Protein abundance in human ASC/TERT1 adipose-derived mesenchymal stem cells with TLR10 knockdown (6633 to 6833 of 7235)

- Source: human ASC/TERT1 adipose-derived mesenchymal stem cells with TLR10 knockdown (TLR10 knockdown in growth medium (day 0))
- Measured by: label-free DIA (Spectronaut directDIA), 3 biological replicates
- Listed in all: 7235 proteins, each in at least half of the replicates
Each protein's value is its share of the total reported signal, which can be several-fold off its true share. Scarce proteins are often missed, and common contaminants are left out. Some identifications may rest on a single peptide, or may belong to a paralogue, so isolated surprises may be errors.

| rank | gene name | accession | name | share (ppm) | detected in |
| --- | --- | --- | --- | --- | --- |
| 6633 | DPH1 | Q9BZG8 | 2-(3-amino-3-carboxypropyl)histidine synthase subunit 1 | 2.8 | 2/3 |
| 6634 | ITPKC | Q96DU7 | Inositol-trisphosphate 3-kinase C | 2.8 | 3/3 |
| 6635 | CLN8 | Q9UBY8 | Protein CLN8 | 2.8 | 2/3 |
| 6636 | VAV1 | P15498 | Proto-oncogene vav | 2.8 | 2/3 |
| 6637 | ENTPD5 | O75356 | Nucleoside diphosphate phosphatase ENTPD5 | 2.8 | 3/3 |
| 6638 | ANKRD30B | Q9BXX2 | Ankyrin repeat domain-containing protein 30B | 2.8 | 3/3 |
| 6639 | REEP4 | Q9H6H4 | Receptor expression-enhancing protein 4 | 2.8 | 3/3 |
| 6640 | DTNA | Q9Y4J8 | Dystrobrevin alpha | 2.8 | 3/3 |
| 6641 | TMEM62 | Q0P6H9 | Transmembrane protein 62 | 2.8 | 3/3 |
| 6642 | BLZF1 | Q9H2G9 | Golgin-45 | 2.8 | 3/3 |
| 6643 | SIAH1 | Q8IUQ4 | E3 ubiquitin-protein ligase SIAH1 | 2.8 | 3/3 |
| 6644 | DPY19L1 | Q2PZI1 | Protein C-mannosyl-transferase DPY19L1 | 2.8 | 2/3 |
| 6645 | CMC1 | Q7Z7K0 | COX assembly mitochondrial protein homolog | 2.8 | 3/3 |
| 6646 | SGCD | Q92629 | Delta-sarcoglycan | 2.8 | 3/3 |
| 6647 | ALPL | P05186 | Alkaline phosphatase, tissue-nonspecific isozyme | 2.8 | 2/3 |
| 6648 | ZFHX4 | Q86UP3 | Zinc finger homeobox protein 4 | 2.8 | 3/3 |
| 6649 | TMEM161A | Q9NX61 | Transmembrane protein 161A | 2.8 | 3/3 |
| 6650 | C15orf40 | Q8WUR7 | UPF0235 protein C15orf40 | 2.8 | 3/3 |
| 6651 | MBTPS1 | Q14703 | Membrane-bound transcription factor site-1 protease | 2.7 | 3/3 |
| 6652 | DLEC1 | Q9Y238 | Deleted in lung and esophageal cancer protein 1 | 2.7 | 3/3 |
| 6653 | D2HGDH | Q8N465 | D-2-hydroxyglutarate dehydrogenase, mitochondrial | 2.7 | 3/3 |
| 6654 | SCARA3 | Q6AZY7 | Scavenger receptor class A member 3 | 2.7 | 3/3 |
| 6655 | INSR | P06213 | Insulin receptor | 2.7 | 3/3 |
| 6656 | ZFP36L2 | P47974 | mRNA decay activator protein ZFP36L2 | 2.7 | 3/3 |
| 6657 | PIKFYVE | Q9Y2I7 | 1-phosphatidylinositol 3-phosphate 5-kinase | 2.7 | 3/3 |
| 6658 | TRMT6 | Q9UJA5 | tRNA (adenine(58)-N(1))-methyltransferase non-catalytic subunit TRM6 | 2.7 | 3/3 |
| 6659 | CLYBL | Q8N0X4 | Citramalyl-CoA lyase, mitochondrial | 2.7 | 3/3 |
| 6660 | UNC119 | Q13432 | Protein unc-119 homolog A | 2.7 | 3/3 |
| 6661 | HDAC4 | P56524 | Histone deacetylase 4 | 2.7 | 3/3 |
| 6662 | TLK1 | Q9UKI8 | Serine/threonine-protein kinase tousled-like 1 | 2.7 | 2/3 |
| 6663 | PLCXD3 | Q63HM9 | PI-PLC X domain-containing protein 3 | 2.7 | 3/3 |
| 6664 | DTWD1 | Q8N5C7 | tRNA-uridine aminocarboxypropyltransferase 1 | 2.7 | 3/3 |
| 6665 | SLC35C2 | Q9NQQ7 | Solute carrier family 35 member C2 | 2.7 | 3/3 |
| 6666 | RCHY1 | Q96PM5 | RING finger and CHY zinc finger domain-containing protein 1 | 2.7 | 3/3 |
| 6667 | FGD1 | P98174 | FYVE, RhoGEF and PH domain-containing protein 1 | 2.7 | 3/3 |
| 6668 | EFEMP1 | Q12805 | EGF-containing fibulin-like extracellular matrix protein 1 | 2.7 | 3/3 |
| 6669 | RASSF1 | Q9NS23 | Ras association domain-containing protein 1 | 2.7 | 3/3 |
| 6670 | ZFR2 | Q9UPR6 | Zinc finger RNA-binding protein 2 | 2.7 | 3/3 |
| 6671 | RBM4B | Q9BQ04 | RNA-binding protein 4B | 2.7 | 3/3 |
| 6672 | IP6K1 | Q92551 | Inositol hexakisphosphate kinase 1 | 2.7 | 3/3 |
| 6673 | DENND4A | Q7Z401 | C-myc promoter-binding protein | 2.7 | 3/3 |
| 6674 | SH3RF1 | Q7Z6J0 | E3 ubiquitin-protein ligase SH3RF1 | 2.7 | 3/3 |
| 6675 | RWDD3 | Q9Y3V2 | RWD domain-containing protein 3 | 2.7 | 3/3 |
| 6676 | RAET1L/RAET1G/ULBP2 | Q5VY80 | UL16-binding protein 6 | 2.7 | 3/3 |
| 6677 | ERCC4 | Q92889 | DNA repair endonuclease XPF | 2.7 | 3/3 |
| 6678 | KLHL9 | Q9P2J3 | Kelch-like protein 9 | 2.7 | 3/3 |
| 6679 | COPS9 | Q8WXC6 | COP9 signalosome complex subunit 9 | 2.7 | 3/3 |
| 6680 | ZNF227 | Q86WZ6 | Zinc finger protein 227 | 2.7 | 3/3 |
| 6681 | TYW3 | Q6IPR3 | tRNA wybutosine-synthesizing protein 3 homolog | 2.7 | 3/3 |
| 6682 | ORC3 | Q9UBD5 | Origin recognition complex subunit 3 | 2.6 | 3/3 |
| 6683 | TRMT13 | Q9NUP7 | tRNA:m(4)X modification enzyme TRM13 homolog | 2.6 | 3/3 |
| 6684 | PTGFRN | Q9P2B2 | Prostaglandin F2 receptor negative regulator | 2.6 | 3/3 |
| 6685 | PRUNE2 | Q8WUY3 | Protein prune homolog 2 | 2.6 | 3/3 |
| 6686 | GCHFR | P30047 | GTP cyclohydrolase 1 feedback regulatory protein | 2.6 | 3/3 |
| 6687 | ITPR1 | Q14643 | Inositol 1,4,5-trisphosphate-gated calcium channel ITPR1 | 2.6 | 3/3 |
| 6688 | OSCP1 | Q8WVF1 | Protein OSCP1 | 2.6 | 3/3 |
| 6689 | ING5 | Q8WYH8 | Inhibitor of growth protein 5 | 2.6 | 3/3 |
| 6690 | FBXW11 | Q9UKB1 | F-box/WD repeat-containing protein 11 | 2.6 | 3/3 |
| 6691 | ZFYVE27 | Q5T4F4 | Protrudin | 2.6 | 3/3 |
| 6692 | TTF2 | Q9UNY4 | Transcription termination factor 2 | 2.6 | 2/3 |
| 6693 | TMEM237 | Q96Q45 | Transmembrane protein 237 | 2.6 | 3/3 |
| 6694 | TTPAL | Q9BTX7 | Alpha-tocopherol transfer protein-like | 2.6 | 3/3 |
| 6695 | BRINP2 | Q9C0B6 | BMP/retinoic acid-inducible neural-specific protein 2 | 2.6 | 3/3 |
| 6696 | HIVEP2 | P31629 | Transcription factor HIVEP2 | 2.6 | 3/3 |
| 6697 | BCL2L2 | Q92843 | Bcl-2-like protein 2 | 2.6 | 3/3 |
| 6698 | SPHK2 | Q9NRA0 | Sphingosine kinase 2 | 2.6 | 3/3 |
| 6699 | C3orf38 | Q5JPI3 | Uncharacterized protein C3orf38 | 2.6 | 3/3 |
| 6700 | SLC27A3 | Q5K4L6 | Long-chain fatty acid transport protein 3 | 2.6 | 3/3 |
| 6701 | FAM117A | Q9C073 | Protein FAM117A | 2.6 | 3/3 |
| 6702 | JMJD7 | P0C870 | Bifunctional peptidase and (3S)-lysyl hydroxylase JMJD7 | 2.5 | 3/3 |
| 6703 | KXD1 | Q9BQD3 | KxDL motif-containing protein 1 | 2.5 | 3/3 |
| 6704 | DAB2IP | Q5VWQ8 | Disabled homolog 2-interacting protein | 2.5 | 3/3 |
| 6705 | NBR1 | Q14596 | Next to BRCA1 gene 1 protein | 2.5 | 3/3 |
| 6706 | FMN2 | Q9NZ56 | Formin-2 | 2.5 | 3/3 |
| 6707 | TDRD7 | Q8NHU6 | Tudor domain-containing protein 7 | 2.5 | 3/3 |
| 6708 | BACH1 | O14867 | Transcription regulator protein BACH1 | 2.5 | 3/3 |
| 6709 | TRAF3IP2 | O43734 | E3 ubiquitin ligase TRAF3IP2 | 2.5 | 3/3 |
| 6710 | CEP192 | Q8TEP8 | Centrosomal protein of 192 kDa | 2.5 | 3/3 |
| 6711 | RBMS3 | Q6XE24 | RNA-binding motif, single-stranded-interacting protein 3 | 2.5 | 3/3 |
| 6712 | AKAP7 | Q9P0M2 | A-kinase anchor protein 7 isoform gamma | 2.5 | 3/3 |
| 6713 | RNF167 | Q9H6Y7 | E3 ubiquitin-protein ligase RNF167 | 2.5 | 3/3 |
| 6714 | DSCAML1 | Q8TD84 | Cell adhesion molecule DSCAML1 | 2.5 | 2/3 |
| 6715 | TPST1 | O60507 | Protein-tyrosine sulfotransferase 1 | 2.5 | 3/3 |
| 6716 | PEX1 | O43933 | Peroxisomal ATPase PEX1 | 2.5 | 3/3 |
| 6717 | UHMK1 | Q8TAS1 | Serine/threonine-protein kinase Kist | 2.5 | 2/3 |
| 6718 | CCDC102A | Q96A19 | Coiled-coil domain-containing protein 102A | 2.5 | 2/3 |
| 6719 | UPF3B | Q9BZI7 | Regulator of nonsense transcripts 3B | 2.5 | 3/3 |
| 6720 | POC5 | Q8NA72 | Centrosomal protein POC5 | 2.5 | 3/3 |
| 6721 | FAM193B | Q96PV7 | Protein FAM193B | 2.5 | 3/3 |
| 6722 | RNF216 | Q9NWF9 | E3 ubiquitin-protein ligase RNF216 | 2.5 | 3/3 |
| 6723 | CEP89 | Q96ST8 | Centrosomal protein of 89 kDa | 2.5 | 3/3 |
| 6724 | CBY1 | Q9Y3M2 | Protein chibby homolog 1 | 2.4 | 3/3 |
| 6725 | RGS3 | P49796 | Regulator of G-protein signaling 3 | 2.4 | 2/3 |
| 6726 | ZDHHC5 | Q9C0B5 | Palmitoyltransferase ZDHHC5 | 2.4 | 3/3 |
| 6727 | TRGC2/TRGC1 | P03986 | T cell receptor gamma constant 2 | 2.4 | 2/3 |
| 6728 | PEX3 | P56589 | Peroxisomal biogenesis factor 3 | 2.4 | 3/3 |
| 6729 | CMTR2 | Q8IYT2 | Cap-specific mRNA (nucleoside-2'-O-)-methyltransferase 2 | 2.4 | 3/3 |
| 6730 | FBXW9 | Q5XUX1 | F-box/WD repeat-containing protein 9 | 2.4 | 3/3 |
| 6731 | YIPF6 | Q96EC8 | Protein YIPF6 | 2.4 | 3/3 |
| 6732 | MAGI2 | Q86UL8 | Membrane-associated guanylate kinase, WW and PDZ domain-containing protein 2 | 2.4 | 3/3 |
| 6733 | ATP8B2 | P98198 | Phospholipid-transporting ATPase ID | 2.4 | 3/3 |
| 6734 | ELF1 | P32519 | ETS-related transcription factor Elf-1 | 2.4 | 3/3 |
| 6735 | MTSS1 | O43312 | Protein MTSS 1 | 2.4 | 3/3 |
| 6736 | GLI3 | P10071 | Transcriptional activator GLI3 | 2.4 | 3/3 |
| 6737 | SGPP1 | Q9BX95 | Sphingosine-1-phosphate phosphatase 1 | 2.4 | 2/3 |
| 6738 | ISY1 | Q9ULR0 | Pre-mRNA-splicing factor ISY1 homolog | 2.4 | 3/3 |
| 6739 | SLC26A2 | P50443 | Sulfate transporter | 2.4 | 3/3 |
| 6740 | MT-CO1 | P00395 | Cytochrome c oxidase subunit 1 | 2.4 | 3/3 |
| 6741 | DTX2 | Q86UW9 | Probable E3 ubiquitin-protein ligase DTX2 | 2.4 | 3/3 |
| 6742 | TBP | P20226 | TATA-box-binding protein | 2.4 | 3/3 |
| 6743 | CORIN | Q9Y5Q5 | Atrial natriuretic peptide-converting enzyme | 2.4 | 3/3 |
| 6744 | LRRC17 | Q8N6Y2 | Leucine-rich repeat-containing protein 17 | 2.4 | 3/3 |
| 6745 | PEX16 | Q9Y5Y5 | Peroxisomal membrane protein PEX16 | 2.4 | 3/3 |
| 6746 | NR2F6 | P10588 | Nuclear receptor subfamily 2 group F member 6 | 2.4 | 2/3 |
| 6747 | DHRS13 | Q6UX07 | Dehydrogenase/reductase SDR family member 13 | 2.4 | 2/3 |
| 6748 | TEC | P42680 | Tyrosine-protein kinase Tec | 2.4 | 3/3 |
| 6749 | HSD17B2 | P37059 | 17-beta-hydroxysteroid dehydrogenase type 2 | 2.4 | 2/3 |
| 6750 | SEC11C | Q9BY50 | Signal peptidase complex catalytic subunit SEC11C | 2.4 | 3/3 |
| 6751 | NFRKB | Q6P4R8 | Nuclear factor related to kappa-B-binding protein | 2.4 | 3/3 |
| 6752 | USP46 | P62068 | Ubiquitin carboxyl-terminal hydrolase 46 | 2.4 | 3/3 |
| 6753 | CCSER2 | Q9H7U1 | Serine-rich coiled-coil domain-containing protein 2 | 2.3 | 3/3 |
| 6754 | TMEM59 | Q9BXS4 | Transmembrane protein 59 | 2.3 | 3/3 |
| 6755 | RNPC3 | Q96LT9 | RNA-binding region-containing protein 3 | 2.3 | 2/3 |
| 6756 | OAS1 | P00973 | 2'-5'-oligoadenylate synthase 1 | 2.3 | 3/3 |
| 6757 | C19orf12 | Q9NSK7 | Protein C19orf12 | 2.3 | 2/3 |
| 6758 | SDHD | O14521 | Succinate dehydrogenase [ubiquinone] cytochrome b small subunit, mitochondrial | 2.3 | 3/3 |
| 6759 | CCM2 | Q9BSQ5 | Cerebral cavernous malformations 2 protein | 2.3 | 3/3 |
| 6760 | ADH6 | P28332 | Alcohol dehydrogenase 6 | 2.3 | 2/3 |
| 6761 | DCBLD2 | Q96PD2 | Discoidin, CUB and LCCL domain-containing protein 2 | 2.3 | 3/3 |
| 6762 | SUZ12 | Q15022 | Polycomb protein SUZ12 | 2.3 | 3/3 |
| 6763 | SOCS5 | O75159 | Suppressor of cytokine signaling 5 | 2.3 | 2/3 |
| 6764 | TRAIP | Q9BWF2 | E3 ubiquitin-protein ligase TRAIP | 2.3 | 2/3 |
| 6765 | TMEM259 | Q4ZIN3 | Membralin | 2.3 | 2/3 |
| 6766 | TUT4 | Q5TAX3 | Terminal uridylyltransferase 4 | 2.3 | 3/3 |
| 6767 | FGF1 | P05230 | Fibroblast growth factor 1 | 2.3 | 3/3 |
| 6768 | MYO9A | B2RTY4 | Unconventional myosin-IXa | 2.3 | 3/3 |
| 6769 | MMACHC | Q9Y4U1 | Cyanocobalamin reductase / alkylcobalamin dealkylase | 2.3 | 3/3 |
| 6770 | BACE1 | P56817 | Beta-secretase 1 | 2.3 | 2/3 |
| 6771 | TACC2 | O95359 | Transforming acidic coiled-coil-containing protein 2 | 2.3 | 2/3 |
| 6772 | PRDM10 | Q9NQV6 | PR domain zinc finger protein 10 | 2.3 | 2/3 |
| 6773 | LRRC58 | Q96CX6 | Leucine-rich repeat-containing protein 58 | 2.3 | 2/3 |
| 6774 | ANKRD27 | Q96NW4 | Ankyrin repeat domain-containing protein 27 | 2.3 | 3/3 |
| 6775 | EVA1B | Q9NVM1 | Protein eva-1 homolog B | 2.3 | 3/3 |
| 6776 | RGPD1/RGPD2 | P0DJD0 | RANBP2-like and GRIP domain-containing protein 1 | 2.3 | 3/3 |
| 6777 | MTCL2 | O94964 | Microtubule cross-linking factor 2 | 2.3 | 3/3 |
| 6778 | ARHGAP42 | A6NI28 | Rho GTPase-activating protein 42 | 2.3 | 3/3 |
| 6779 | GABPB1 | Q06547 | GA-binding protein subunit beta-1 | 2.3 | 3/3 |
| 6780 | PCTP | Q9UKL6 | Phosphatidylcholine transfer protein | 2.3 | 3/3 |
| 6781 | SNX14 | Q9Y5W7 | Sorting nexin-14 | 2.3 | 3/3 |
| 6782 | PLA2G6 | O60733 | 85/88 kDa calcium-independent phospholipase A2 | 2.3 | 3/3 |
| 6783 | KATNBL1 | Q9H079 | KATNB1-like protein 1 | 2.3 | 3/3 |
| 6784 | DVL1 | O14640 | Segment polarity protein dishevelled homolog DVL-1 | 2.3 | 3/3 |
| 6785 | RNF121 | Q9H920 | E3 ubiquitin ligase RNF121 | 2.3 | 2/3 |
| 6786 | VDR | P11473 | Vitamin D3 receptor | 2.3 | 2/3 |
| 6787 | FBXO9 | Q9UK97 | F-box only protein 9 | 2.3 | 2/3 |
| 6788 | ZBTB7A | O95365 | Zinc finger and BTB domain-containing protein 7A | 2.3 | 3/3 |
| 6789 | EHMT1 | Q9H9B1 | Histone-lysine N-methyltransferase EHMT1 | 2.3 | 2/3 |
| 6790 | ATXN1L | P0C7T5 | Ataxin-1-like | 2.3 | 3/3 |
| 6791 | FAM89B | Q8N5H3 | Leucine repeat adapter protein 25 | 2.3 | 3/3 |
| 6792 | CACNA1C | Q13936 | Voltage-dependent L-type calcium channel subunit alpha-1C | 2.3 | 2/3 |
| 6793 | OGFRL1 | Q5TC84 | Opioid growth factor receptor-like protein 1 | 2.3 | 3/3 |
| 6794 | PPP2R2C | Q9Y2T4 | Serine/threonine-protein phosphatase 2A 55 kDa regulatory subunit B gamma isoform | 2.3 | 3/3 |
| 6795 | BAK1 | Q16611 | Bcl-2 homologous antagonist/killer | 2.2 | 2/3 |
| 6796 | DAAM1 | Q9Y4D1 | Disheveled-associated activator of morphogenesis 1 | 2.2 | 3/3 |
| 6797 | HERPUD1 | Q15011 | Homocysteine-responsive endoplasmic reticulum-resident ubiquitin-like domain member 1 protein | 2.2 | 3/3 |
| 6798 | NID2 | Q14112 | Nidogen-2 | 2.2 | 2/3 |
| 6799 | FAT1 | Q14517 | Protocadherin Fat 1 | 2.2 | 3/3 |
| 6800 | KLHL11 | Q9NVR0 | Kelch-like protein 11 | 2.2 | 3/3 |
| 6801 | UBXN8 | O00124 | UBX domain-containing protein 8 | 2.2 | 3/3 |
| 6802 | CTCF | P49711 | Transcriptional repressor CTCF | 2.2 | 3/3 |
| 6803 | UNC93B1 | Q9H1C4 | Protein unc-93 homolog B1 | 2.2 | 3/3 |
| 6804 | RBM6 | P78332 | RNA-binding protein 6 | 2.2 | 3/3 |
| 6805 | SAMD9L | Q8IVG5 | Sterile alpha motif domain-containing protein 9-like | 2.2 | 3/3 |
| 6806 | TLR2 | O60603 | Toll-like receptor 2 | 2.2 | 3/3 |
| 6807 | B3GNT9 | Q6UX72 | UDP-GlcNAc:betaGal beta-1,3-N-acetylglucosaminyltransferase 9 | 2.2 | 3/3 |
| 6808 | ACTR8 | Q9H981 | Actin-related protein 8 | 2.2 | 2/3 |
| 6809 | GPC1 | P35052 | Glypican-1 | 2.2 | 2/3 |
| 6810 | ITM2C | Q9NQX7 | Integral membrane protein 2C | 2.2 | 2/3 |
| 6811 | EEIG1 | Q5T9C2 | Early estrogen-induced gene 1 protein | 2.2 | 3/3 |
| 6812 | MOCOS | Q96EN8 | Molybdenum cofactor sulfurase | 2.2 | 3/3 |
| 6813 | CADPS | Q9ULU8 | Calcium-dependent secretion activator 1 | 2.2 | 3/3 |
| 6814 | BSN | Q9UPA5 | Protein bassoon | 2.2 | 3/3 |
| 6815 | KPNA2 | P52292 | Importin subunit alpha-1 | 2.2 | 3/3 |
| 6816 | DCUN1D4 | Q92564 | DCN1-like protein 4 | 2.2 | 3/3 |
| 6817 | STN1 | Q9H668 | CST complex subunit STN1 | 2.2 | 3/3 |
| 6818 | VCAM1 | P19320 | Vascular cell adhesion protein 1 | 2.2 | 2/3 |
| 6819 | CASC3 | O15234 | Protein CASC3 | 2.2 | 3/3 |
| 6820 | PAAT | Q9H8K7 | ATPase PAAT | 2.2 | 3/3 |
| 6821 | RMDN2 | Q96LZ7 | Regulator of microtubule dynamics protein 2 | 2.1 | 3/3 |
| 6822 | SFN | P31947 | 14-3-3 protein sigma | 2.1 | 3/3 |
| 6823 | ZNF316 | A6NFI3 | Zinc finger protein 316 | 2.1 | 2/3 |
| 6824 | KIF15 | Q9NS87 | Kinesin-like protein KIF15 | 2.1 | 3/3 |
| 6825 | ENGASE | Q8NFI3 | Cytosolic endo-beta-N-acetylglucosaminidase | 2.1 | 3/3 |
| 6826 | ELL | P55199 | RNA polymerase II elongation factor ELL | 2.1 | 3/3 |
| 6827 | HUS1 | O60921 | Checkpoint protein HUS1 | 2.1 | 3/3 |
| 6828 | UIMC1 | Q96RL1 | BRCA1-A complex subunit RAP80 | 2.1 | 3/3 |
| 6829 | GPATCH2 | Q9NW75 | G patch domain-containing protein 2 | 2.1 | 3/3 |
| 6830 | POM121C | A8CG34 | Nuclear envelope pore membrane protein POM 121C | 2.1 | 2/3 |
| 6831 | WDR35 | Q9P2L0 | WD repeat-containing protein 35 | 2.1 | 3/3 |
| 6832 | PALB2 | Q86YC2 | Partner and localizer of BRCA2 | 2.1 | 2/3 |
| 6833 | SPG11 | Q96JI7 | Spatacsin | 2.1 | 2/3 |